## orf19.7196 Proteinase B, Candida albicans

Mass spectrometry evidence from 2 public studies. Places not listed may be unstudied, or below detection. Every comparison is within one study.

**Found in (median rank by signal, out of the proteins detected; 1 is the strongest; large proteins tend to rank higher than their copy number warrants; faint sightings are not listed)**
cultured cells [#1500 of 3300 (1 study)]
bone marrow-derived macrophages (Mus musculus with Candida albicans) [#3700 of 9300 (1 study)]

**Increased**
Spider medium vs YNB minimal medium [Candida albicans SC5314 cells]: 2.3-fold (n=4)